== Ficolin-2 (FCN2) in Homo sapiens [Q15485] ==

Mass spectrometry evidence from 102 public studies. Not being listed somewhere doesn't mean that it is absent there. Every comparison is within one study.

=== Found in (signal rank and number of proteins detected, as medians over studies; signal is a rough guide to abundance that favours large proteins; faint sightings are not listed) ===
- intervertebral disc; #210 of 1400 (1 study)
- intervertebral disc (Homo sapiens with Mycobacterium tuberculosis); #310 of 1400 (1 study)
- surgical drain fluid; #440 of 1700 (1 study)
- blood plasma; #230 of 440 (31 studies, middle half 190 to 250)
- blood plasma (Homo sapiens with Severe acute respiratory syndrome coronavirus 2); #180 of 290 (1 study)
- blood serum; #220 of 420 (16 studies, middle half 200 to 260)
- urine; #490 of 1700 (8 studies, middle half 320 to 590)
- synovial fluid; #270 of 490 (1 study)
- drain fluid; #570 of 1500 (1 study)
- lymph node perfusate; #750 of 1500 (1 study)
- carotid atherosclerotic plaque; #1400 of 4400 (1 study)
- mural thrombus; #920 of 1700 (1 study)
- blood; #1200 of 2200 (2 studies, 510 to 2000)
- breast; #3100 of 7300 (1 study)
- liver; #2800 of 5200 (4 studies, 1200 to 3200)
- metastatic pancreatic ductal adenocarcinoma tumor; #4100 of 7000 (1 study)
- synovial membrane; #4700 of 7000 (1 study)
- thoracic aorta; #4700 of 6800 (1 study)
- mesenchymal stem cells; #4700 of 6800 (1 study)

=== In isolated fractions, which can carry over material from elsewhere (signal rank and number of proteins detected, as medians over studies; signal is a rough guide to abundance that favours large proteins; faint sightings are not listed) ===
- hemodialysis filter membrane eluate, eluate; #22 of 1000 (1 study)
- ascites, extracellular vesicles; #150 of 1500 (1 study)
- blood plasma, extracellular vesicles (Homo sapiens with Leishmania infantum); #68 of 300 (1 study)
- blood serum, depleted of abundant proteins; #150 of 1100 (4 studies, 110 to 170)
- blood plasma, depleted of abundant proteins; #190 of 1600 (11 studies, middle half 130 to 300)
- blood plasma, extracellular vesicles; #160 of 840 (4 studies, 21 to 400)
- cerebrospinal fluid, extracellular vesicles; #320 of 1300 (1 study)
- urine, extracellular vesicles; #460 of 2200 (2 studies, 400 to 530)

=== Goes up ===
- 3 months postpartum vs third trimester of pregnancy — serum from mothers in a mother-infant cohort — 1.5x (n=22)
- activated TB vs controls — serum extracellular vesicles from healthy adult volunteers in a TB risk study — 1.9x (n=16)
- tuberculosis at diagnosis vs controls — extracellular vesicles isolated from human serum — 1.9x (n=16)
- reconditioning with whole blood vs decellularized — tissue-engineered human veins — 5.3x (n=15)

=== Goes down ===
- adrenocortical tumour vs normal adrenal tissue — adrenal gland tissue from children — 1.8x (n=32)
- 7 days storage vs immediate processing, citrate tube — large extracellular vesicles isolated from blood plasma of healthy adults — 100x (n=3)
- 4 months after COVID-19 vs acute phase — serum from human adults depleted of abundant proteins — 1.9x (n=16)
- delivery vs third trimester of pregnancy — serum from mothers in a mother-infant cohort — 1.5x (n=22)
- triple-negative breast tumor vs matched adjacent non-tumor tissue — surgically resected breast tissue from patients with triple-negative breast cancer — 3.1x (n=9)
- hepatocellular carcinoma tumor vs adjacent non-tumor tissue — liver tissue from patients with hepatocellular carcinoma — 2.5x (n=124)
- hepatocellular carcinoma tumor vs adjacent non-tumorous liver — immune cell-depleted cell pellets (tumor, hepatocyte and stromal cells) from liver tissue of patients with hepatocellular carcinoma — 2.5x (n=29)

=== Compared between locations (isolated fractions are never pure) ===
- EV-rich SEC fraction vs bulk protein SEC fraction — Homo sapiens ascites — 2.9x higher (n=12)
- extracellular vesicles vs neat plasma — Homo sapiens blood plasma — 3.6x higher (n=2, technical repeats)
- cerebrospinal fluid vs blood plasma, medulloblastoma patients — Homo sapiens extracellular vesicles — 8.4x lower (n=3)
- synovial fluid vs blood plasma — Homo sapiens — 1.5x lower (n=9)